## Saccharomyces cerevisiae DBP5, ATP-dependent RNA helicase DBP5

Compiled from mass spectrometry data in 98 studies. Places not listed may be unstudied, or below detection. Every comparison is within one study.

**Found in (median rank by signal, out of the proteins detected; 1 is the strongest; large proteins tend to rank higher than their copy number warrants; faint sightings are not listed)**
• meiotic cells	no. 480 of 2600 (1 study)
• cultured cells	no. 550 of 2900 (88 studies, middle half 450 to 680)
• colonies	no. 670 of 2500 (1 study)

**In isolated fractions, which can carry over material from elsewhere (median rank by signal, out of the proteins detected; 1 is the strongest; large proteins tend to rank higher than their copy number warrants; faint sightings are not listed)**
• cultured cells, ER membranes, Rtn1 immunoisolation	no. 310 of 2300 (1 study)
• cultured cells, 78,000 g pellet	no. 400 of 2800 (1 study)
• cultured cells, insoluble fraction	no. 440 of 3000 (2 studies, 330 to 560)
• cultured cells, carbonate-washed membranes	no. 430 of 2900 (1 study)
• cultured cells, crude membranes	no. 490 of 3500 (1 study)
• cultured cells, ER membranes, Elo3 immunoisolation	no. 440 of 2100 (1 study)
• cultured cells, soluble fraction	no. 510 of 2700 (2 studies, 390 to 630)
• cultured cells, chromatin	no. 650 of 4300 (2 studies, 560 to 750)
• cultured cells, cytosol	no. 690 of 2600 (1 study)
• cultured cells, nucleus	no. 810 of 3400 (2 studies, 660 to 950)
• cultured cells, 24,000 g pellet	no. 820 of 3400 (1 study)
• cultured cells, 1,000 g pellet	no. 1100 of 3900 (1 study)

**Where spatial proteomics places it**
• nucleus	yeast cells

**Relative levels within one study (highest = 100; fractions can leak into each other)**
• fractions of cultured cells: 78,000 g pellet 100, cytosol 62, 1,000 g pellet 58, 24,000 g pellet 49, down to 12,000 g pellet 38

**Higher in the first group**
• chromatin fraction of alpha-factor G1-arrested Saccharomyces cerevisiae cells; Zeocin vs untreated, in wild-type cells: 1.3-fold (n=3)

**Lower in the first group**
• soluble fraction of Saccharomyces cerevisiae cultures; 46 °C for 30 min vs 25 °C: 2-fold (n=3)

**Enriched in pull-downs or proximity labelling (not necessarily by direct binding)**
• anti-GFP pull-downs from Saccharomyces cerevisiae cells expressing GFP or GFP-Sgt1; GFP-Sgt1 pull-down vs GFP alone, at 30 °C: 2.7-fold (n=4)
• anti-GFP pull-downs from Saccharomyces cerevisiae cells expressing GFP or GFP-Sgt1; GFP-Sgt1 pull-down vs GFP alone, after heat shock at 42 °C for 30 min: 2.1-fold (n=4)

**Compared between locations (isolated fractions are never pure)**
• Saccharomyces cerevisiae cells expressing Elo3 bait grown in SCD complete medium; Elo3-isolated ER membranes vs whole cell lysate: 1.4-fold higher (n=3)
• Saccharomyces cerevisiae cells expressing Rtn1 bait grown in SCD complete medium; Rtn1-isolated ER membranes vs whole cell lysate: 1.7-fold higher (n=3)

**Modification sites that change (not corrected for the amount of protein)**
• S162 phosphorylation (P20449): Saccharomyces cerevisiae cells grown in synthetic dextrose complete medium; rapamycin for 1 h vs untreated, in npr1 deletion cells: 1.6-fold higher (n=3)
• S25 phosphorylation (P20449): Saccharomyces cerevisiae cells grown in SD medium; 8 days of starvation vs exponential growth, both untreated: 4.9-fold higher (n=3)
• S25 phosphorylation (P20449): Saccharomyces cerevisiae cells grown in SD medium; heat shock vs exponential growth, both untreated: 5.3-fold higher (n=3)
• S28 phosphorylation (P20449): Saccharomyces cerevisiae cells grown in SD medium; 8 days of starvation vs exponential growth, both untreated: 7.3-fold higher (n=3)
• S28 phosphorylation (P20449): Saccharomyces cerevisiae cells grown in SD medium; heat shock vs exponential growth, both untreated: 2.5-fold higher (n=3)
• S28 phosphorylation (P20449): Saccharomyces cerevisiae wild-type cells grown in synthetic dextrose complete medium; nitrogen starvation vs exponential growth, wild type: 1.7-fold lower (n=6)
• S28 phosphorylation (P20449): Saccharomyces cerevisiae BY4741 cells; starvation vs exponential growth: 3.9-fold higher (n=2)
• S43 phosphorylation (P20449): Saccharomyces cerevisiae BY4741 cells; starvation vs exponential growth: 6.2-fold higher (n=2)
• S69 phosphorylation (P20449): Saccharomyces cerevisiae cells grown in synthetic dextrose complete medium; rapamycin for 1 h vs untreated, in npr1 deletion cells: 3.6-fold higher (n=3)
• S69 phosphorylation (P20449): Saccharomyces cerevisiae wild-type cells grown in synthetic dextrose complete medium; nitrogen starvation vs exponential growth, wild type: 2.1-fold higher (n=6)
• S86 phosphorylation (P20449): Saccharomyces cerevisiae cells grown in SD medium; heat shock vs exponential growth, both untreated: 2-fold higher (n=3)